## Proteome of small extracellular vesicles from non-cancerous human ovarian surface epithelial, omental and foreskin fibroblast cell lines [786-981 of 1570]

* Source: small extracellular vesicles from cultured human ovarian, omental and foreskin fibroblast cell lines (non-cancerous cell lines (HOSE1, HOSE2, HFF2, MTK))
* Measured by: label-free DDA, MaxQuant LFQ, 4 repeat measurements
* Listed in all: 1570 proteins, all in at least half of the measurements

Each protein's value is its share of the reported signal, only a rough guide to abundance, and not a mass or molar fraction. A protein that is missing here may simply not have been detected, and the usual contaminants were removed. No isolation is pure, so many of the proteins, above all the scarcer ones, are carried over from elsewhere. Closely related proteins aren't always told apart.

| gene | protein | amount (ppm) | annotated in |
| --- | --- | --- | --- |
| MAMDC2 | MAM domain-containing protein 2 | 97 | secreted and extracellular space |
| SYT1 | Synaptotagmin-1 | 96 | cytoplasmic vesicle and secretory vesicle membrane |
| STUB1 | E3 ubiquitin-protein ligase CHIP | 96 | cytoplasm and nucleus |
| ITGA6 | Integrin alpha-6 | 96 | cell membrane |
| RPL30 | Large ribosomal subunit protein eL30 | 96 | cytoplasm |
| RAB5B | Ras-related protein Rab-5B | 96 | cell membrane and early endosome membrane |
| C3 | Complement C3 | 95 | secreted and cell surface |
| ATP6V1B2 | V-type proton ATPase subunit B, brain isoform | 95 | apical cell membrane and melanosome |
| ATP6V1A | V-type proton ATPase catalytic subunit A | 95 | cytoplasm and cytosol |
| RPS8 | Small ribosomal subunit protein eS8 | 95 | cytoplasm and membrane |
| ELOC | Elongin-C | 95 | nucleus |
| PTPRF | Receptor-type tyrosine-protein phosphatase F | 94 | membrane |
| ITGB1BP1 | Integrin beta-1-binding protein 1 | 94 | nucleus and cytoplasm |
| TSPAN3 | Tetraspanin-3 | 94 | membrane |
| DNASE1L1 | Deoxyribonuclease-1-like 1 | 93 | endoplasmic reticulum |
| VANGL1 | Vang-like protein 1 | 93 | cell membrane |
| RAB27A | Ras-related protein Rab-27A | 93 | membrane and melanosome |
| SLC12A2 | Solute carrier family 12 member 2 | 93 | basolateral cell membrane |
| VPS35 | Vacuolar protein sorting-associated protein 35 | 93 | cytoplasm and membrane |
| LAPTM4A | Lysosomal-associated transmembrane protein 4A | 93 | endomembrane system |
| PAFAH1B3 | Platelet-activating factor acetylhydrolase IB subunit alpha1 | 92 | cytoplasm |
| RECK | Reversion-inducing cysteine-rich protein with Kazal motifs | 92 | cell membrane |
| VPS37C | Vacuolar protein sorting-associated protein 37C | 91 | late endosome membrane |
| ZDHHC20 | Palmitoyltransferase ZDHHC20 | 91 | Golgi and cell membrane |
| RPS5 | Small ribosomal subunit protein uS7 | 91 | cytoplasm and nucleus |
| PAFAH1B1 | Platelet-activating factor acetylhydrolase IB subunit beta | 91 | cytoplasm and cytoskeleton |
| KIF5B | Kinesin-1 heavy chain | 90 | cytoplasm and cytoskeleton |
| PDGFRA | Platelet-derived growth factor receptor alpha | 90 | cell membrane and cell projection |
| TNFAIP2 | Tumor necrosis factor alpha-induced protein 2 | 90 |  |
| TMEM106B | Transmembrane protein 106B | 90 | late endosome membrane and lysosome |
| SMS | Spermine synthase | 90 |  |
| TMSB10 | Thymosin beta-10 | 90 | cytoplasm and cytoskeleton |
| ADD3 | Gamma-adducin | 89 | cytoplasm and cytoskeleton |
| TGOLN2 | Trans-Golgi network integral membrane protein 2 | 89 | cell membrane and Golgi |
| LPXN | Leupaxin | 89 | cytoplasm and cell junction |
| ACOT7 | Cytosolic acyl coenzyme A thioester hydrolase | 88 | cytoplasm and cytosol |
| CSNK1G3 | Casein kinase I isoform gamma-3 | 88 | cytoplasm |
| LPP | Lipoma-preferred partner | 88 | nucleus and cytoplasm |
| CDC42BPA | Serine/threonine-protein kinase MRCK alpha | 88 | cytoplasm and cell projection |
| ATP13A3 | Polyamine-transporting ATPase 13A3 | 87 | recycling endosome membrane and early endosome membrane |
| SLK | STE20-like serine/threonine-protein kinase | 87 | cytoplasm |
| GRB2 | Growth factor receptor-bound protein 2 | 87 | nucleus and cytoplasm |
| SLC7A6 | Y+L amino acid transporter 2 | 87 | cell membrane |
| UBE2K | Ubiquitin-conjugating enzyme E2 K | 86 | cytoplasm |
| GFPT1 | Glutamine--fructose-6-phosphate aminotransferase [isomerizing] 1 | 86 |  |
| PSMB4 | Proteasome subunit beta type-4 | 86 | cytoplasm and nucleus |
| SUB1 | Activated RNA polymerase II transcriptional coactivator p15 | 86 | nucleus |
| PITPNA | Phosphatidylinositol transfer protein alpha isoform | 86 | cytoplasm and nucleus |
| PGM3 | Phosphoacetylglucosamine mutase | 85 |  |
| MGRN1 | E3 ubiquitin-protein ligase MGRN1 | 84 | early endosome and cytoplasm |
| SPAG1 | Sperm-associated antigen 1 | 84 | cytoplasm and dynein axonemal particle |
| STK10 | Serine/threonine-protein kinase 10 | 84 | cell membrane |
| RPL35A | Large ribosomal subunit protein eL33 | 84 | cytoplasm |
| LNPEP | Leucyl-cystinyl aminopeptidase | 84 | cell membrane and secreted |
| PSMB2 | Proteasome subunit beta type-2 | 83 | cytoplasm and nucleus |
| ROBO1 | Roundabout homolog 1 | 83 | cell membrane and cell projection |
| GSS | Glutathione synthetase | 83 |  |
| TMEM30A | Cell cycle control protein 50A | 83 | membrane and cell membrane |
| TXNL1 | Thioredoxin-like protein 1 | 83 | cytoplasm and nucleus |
| EMP3 | Epithelial membrane protein 3 | 83 | membrane |
| STEAP1 | STEAP1 protein | 83 | endosome membrane and cell membrane |
| RAD23B | UV excision repair protein RAD23 homolog B | 82 | nucleus and cytoplasm |
| LRPPRC | Leucine-rich PPR motif-containing protein, mitochondrial | 82 | mitochondrion and nucleus |
| RPS7 | Small ribosomal subunit protein eS7 | 82 | cytoplasm and cytoskeleton |
| TWF1 | Twinfilin-1 | 82 | cytoplasm and cytoskeleton |
| CNDP2 | Cytosolic non-specific dipeptidase | 81 | cytoplasm |
| CBR3 | Carbonyl reductase [NADPH] 3 | 81 | cytoplasm |
| BCAT1 | Branched-chain-amino-acid aminotransferase, cytosolic | 80 | cytoplasm |
| NAGK | N-acetyl-D-glucosamine kinase | 80 |  |
| SEC23A | Protein transport protein Sec23A | 80 | cytoplasmic vesicle and copii-coated vesicle membrane |
| RPS27L | Ribosomal protein eS27-like | 79 |  |
| RPL14 | Large ribosomal subunit protein eL14 | 79 | cytoplasm |
| TGFBR2 | TGF-beta receptor type-2 | 79 | cell membrane and membrane raft |
| RPL18 | Large ribosomal subunit protein eL18 | 79 | cytoplasm and cytosol |
| SLC4A2 | Anion exchange protein 2 | 78 | apical cell membrane and basolateral cell membrane |
| RGS20 | Regulator of G-protein signaling 20 | 78 | membrane and nucleus |
| PICALM | Phosphatidylinositol-binding clathrin assembly protein | 78 | cell membrane and membrane |
| CHMP3 | Charged multivesicular body protein 3 | 78 | cytoplasm and cytosol |
| RAB27B | Ras-related protein Rab-27B | 78 | membrane and late endosome |
| INPP5A | Inositol polyphosphate-5-phosphatase A | 78 | cell membrane and cell projection |
| PLXNA2 | Plexin-A2 | 78 | cell membrane |
| RPL24 | Large ribosomal subunit protein eL24 | 77 | cytoplasm |
| OLA1 | Obg-like ATPase 1 | 77 | cytoplasm and nucleus |
| RPS24 | Small ribosomal subunit protein eS24 | 76 | cytoplasm and nucleus |
| ARPC1A | Actin-related protein 2/3 complex subunit 1A | 76 | cytoplasm and cytoskeleton |
| NEDD4L | E3 ubiquitin-protein ligase NEDD4-like | 76 | cytoplasm and Golgi |
| FMNL1 | Formin-like protein 1 | 76 | cytoplasm and cell membrane |
| PAICS | Bifunctional phosphoribosylaminoimidazole carboxylase/phosphoribosylaminoimidazole succinocarboxamide synthetase | 76 |  |
| AP2A2 | AP-2 complex subunit alpha-2 | 76 | cell membrane and membrane |
| GLRX3 | Glutaredoxin-3 | 76 | cytoplasm and cytosol |
| MRC2 | C-type mannose receptor 2 | 75 | membrane |
| LAMTOR1 | Ragulator complex protein LAMTOR1 | 75 | lysosome and late endosome membrane |
| ATP6V0D1 | V-type proton ATPase subunit d 1 | 75 | membrane and lysosome |
| GYPC/CNTNAP2 | Glycophorin-C | 75 | cell membrane |
| ADSS2 | Adenylosuccinate synthetase isozyme 2 | 75 | cytoplasm and mitochondrion |
| PDCD1LG2 | Programmed cell death 1 ligand 2 | 75 | secreted and endomembrane system |
| CAPN5 | Calpain-5 | 75 |  |
| GNG2 | Guanine nucleotide-binding protein G(I)/G(S)/G(O) subunit gamma-2 | 75 | cell membrane |
| HSPA9 | Stress-70 protein, mitochondrial | 74 | mitochondrion and nucleus |
| SLC35F6 | Solute carrier family 35 member F6 | 74 | mitochondrion and lysosome |
| MAPRE1 | Microtubule-associated protein RP/EB family member 1 | 74 | cytoplasm and cytoskeleton |
| BAG2 | BAG family molecular chaperone regulator 2 | 74 |  |
| H1-1 | Histone H1.1 | 74 | nucleus and chromosome |
| GMFB | Glia maturation factor beta | 73 |  |
| CMPK1 | UMP-CMP kinase | 73 | nucleus and cytoplasm |
| UGDH | UDP-glucose 6-dehydrogenase | 73 |  |
| CDC42BPB | Serine/threonine-protein kinase MRCK beta | 73 | cytoplasm and cell membrane |
| TFG | Protein TFG | 72 | endoplasmic reticulum |
| ABRACL | Costars family protein ABRACL | 72 |  |
| PIP4K2A | Phosphatidylinositol 5-phosphate 4-kinase type-2 alpha | 72 | cell membrane and nucleus |
| SCRIB | Protein scribble homolog | 72 | cell membrane and cell junction |
| NEGR1 | Neuronal growth regulator 1 | 71 | cell membrane |
| ACTR1A | Alpha-centractin | 71 | cytoplasm and cytoskeleton |
| GREM1 | Gremlin-1 | 71 | secreted |
| NPEPPS | Puromycin-sensitive aminopeptidase | 71 | cytoplasm and cytosol |
| CHMP2B | Charged multivesicular body protein 2b | 71 | cytoplasm and cytosol |
| PFDN2 | Prefoldin subunit 2 | 71 | nucleus and cytoplasm |
| ETF1 | Eukaryotic peptide chain release factor subunit 1 | 71 | cytoplasm |
| REXO2 | Oligoribonuclease, mitochondrial | 70 | mitochondrion and cytoplasm |
| LRRN4CL | LRRN4 C-terminal-like protein | 70 | membrane |
| RPL7A | Large ribosomal subunit protein eL8 | 70 | cytoplasm |
| HNRNPD | Heterogeneous nuclear ribonucleoprotein D0 | 70 | nucleus and cytoplasm |
| FLNB | Filamin-B | 70 | cytoplasm and cell cortex |
| ACO1 | Cytoplasmic aconitate hydratase | 70 | cytoplasm and cytosol |
| TNFAIP3 | Tumor necrosis factor alpha-induced protein 3 | 70 | cytoplasm and nucleus |
| PTPN11 | Tyrosine-protein phosphatase non-receptor type 11 | 69 | cytoplasm and nucleus |
| LASP1 | LIM and SH3 domain protein 1 | 69 | cytoplasm and cell cortex |
| RBX1 | E3 ubiquitin-protein ligase RBX1 | 69 | cytoplasm and nucleus |
| BZW1 | eIF5-mimic protein 2 | 69 |  |
| DDAH1 | N(G),N(G)-dimethylarginine dimethylaminohydrolase 1 | 69 |  |
| SRM | Spermidine synthase | 68 |  |
| AMIGO2 | Amphoterin-induced protein 2 | 68 | cell membrane and nucleus |
| CAPN1 | Calpain-1 catalytic subunit | 68 | cytoplasm and cell membrane |
| XPO1 | Exportin-1 | 68 | cytoplasm and nucleus |
| UBE2V1 | Ubiquitin-conjugating enzyme E2 variant 1 | 68 | nucleus |
| FZD7 | Frizzled-7 | 68 | cell membrane and endosome membrane |
| GDF15 | Growth/differentiation factor 15 | 68 | secreted |
| EXOC2 | Exocyst complex component 2 | 68 | midbody and midbody ring |
| NPR2 | Atrial natriuretic peptide receptor 2 | 67 | cell membrane |
| UNC5B | Netrin receptor UNC5B | 67 | cell membrane and membrane raft |
| FMNL3 | Formin-like protein 3 | 67 | cytoplasm and cell membrane |
| TNPO1 | Transportin-1 | 67 | cytoplasm and nucleus |
| HEBP2 | Heme-binding protein 2 | 67 | cytoplasm and mitochondrion |
| RAB12 | Ras-related protein Rab-12 | 67 | recycling endosome membrane and lysosome |
| RPL18A | Large ribosomal subunit protein eL20 | 67 | cytoplasm |
| BLVRA | Biliverdin reductase A | 67 | cytoplasm and cytosol |
| SLC5A6 | Sodium-dependent multivitamin transporter | 67 | cell membrane and apical cell membrane |
| ITCH | E3 ubiquitin-protein ligase Itchy homolog | 66 | cell membrane and cytoplasm |
| SBDS | Ribosome maturation protein SBDS | 66 | cytoplasm and nucleus |
| SLC20A2 | Sodium-dependent phosphate transporter 2 | 66 | cell membrane and apical cell membrane |
| SOD2 | Superoxide dismutase [Mn], mitochondrial | 66 | mitochondrion |
| ALDH9A1 | 4-trimethylaminobutyraldehyde dehydrogenase | 66 | cytoplasm and cytosol |
| ARHGDIB | Rho GDP-dissociation inhibitor 2 | 66 | cytoplasm and cytosol |
| TM9SF4 | Transmembrane 9 superfamily member 4 | 65 | membrane and Golgi |
| RGS19 | Regulator of G-protein signaling 19 | 65 | membrane |
| RPS15A | Small ribosomal subunit protein uS8 | 65 | cytoplasm and nucleus |
| ELOB | Elongin-B | 65 | nucleus |
| RPL5 | Large ribosomal subunit protein uL18 | 65 | cytoplasm and nucleus |
| COPG1 | Coatomer subunit gamma-1 | 65 | cytoplasm and Golgi |
| RAP2A | Ras-related protein Rap-2a | 64 | midbody and cell projection |
| PLAA | Phospholipase A-2-activating protein | 64 | nucleus and cytoplasm |
| RPL28 | Large ribosomal subunit protein eL28 | 64 | cytoplasm |
| PSMC2 | 26S proteasome regulatory subunit 7 | 64 | cytoplasm |
| SEC31A | Protein transport protein Sec31A | 64 | cytoplasm and cytoplasmic vesicle |
| SEPTIN11 | Septin-11 | 63 | cytoplasm and cytoskeleton |
| TMEM200A | Transmembrane protein 200A | 63 | membrane |
| PSMD13 | 26S proteasome non-ATPase regulatory subunit 13 | 63 |  |
| TBCB | Tubulin-folding cofactor B | 63 | cytoplasm and cytoskeleton |
| AFDN | Afadin | 62 | cell junction and adherens junction |
| VAMP7 | Vesicle-associated membrane protein 7 | 62 | cytoplasmic vesicle and secretory vesicle membrane |
| IMPDH2 | Inosine-5'-monophosphate dehydrogenase 2 | 62 | cytoplasm and nucleus |
| PTBP1 | Polypyrimidine tract-binding protein 1 | 62 | nucleus |
| CEMIP | Cell migration-inducing and hyaluronan-binding protein | 62 | nucleus and cytoplasm |
| TNIP1 | TNFAIP3-interacting protein 1 | 62 | cytoplasm and nucleus |
| PPP1CB | Serine/threonine-protein phosphatase PP1-beta catalytic subunit | 62 | cytoplasm and nucleus |
| SNX18 | Sorting nexin-18 | 62 | endomembrane system and endosome membrane |
| CTTN | Src substrate cortactin | 62 | cytoplasm and cytoskeleton |
| AP2S1 | AP-2 complex subunit sigma | 62 | cell membrane and membrane |
| PLCD3 | 1-phosphatidylinositol 4,5-bisphosphate phosphodiesterase delta-3 | 62 | membrane and cytoplasm |
| RUVBL2 | RuvB-like 2 | 61 | nucleus and nucleoplasm |
| HP1BP3 | Heterochromatin protein 1-binding protein 3 | 61 | nucleus and chromosome |
| CRK | Adapter molecule crk | 60 | cytoplasm and cell membrane |
| ARHGAP18 | Rho GTPase-activating protein 18 | 60 | cytoplasm |
| FASN | Fatty acid synthase | 60 | cytoplasm and melanosome |
| RPL7 | Large ribosomal subunit protein uL30 | 59 | cytoplasm |
| NUDT5 | ADP-sugar pyrophosphatase | 59 | nucleus |
| PSMB3 | Proteasome subunit beta type-3 | 59 | cytoplasm and nucleus |
| ATRN | Attractin | 59 | cell membrane and secreted |
| PALLD | Palladin | 59 | cytoplasm and cytoskeleton |
| PSMC3 | 26S proteasome regulatory subunit 6A | 59 | cytoplasm and nucleus |
| NUDC | Nuclear migration protein nudC | 58 | cytoplasm and cytoskeleton |
| SARS1 | Serine--tRNA ligase, cytoplasmic | 58 | cytoplasm and nucleus |
| TUBB3 | Tubulin beta-3 chain | 58 | cytoplasm and cytoskeleton |
| PHPT1 | 14 kDa phosphohistidine phosphatase | 58 | cytoplasm |
| SH3BGRL | Adapter SH3BGRL | 58 | cytoplasm and cytosol |
| FAH | Fumarylacetoacetase | 57 |  |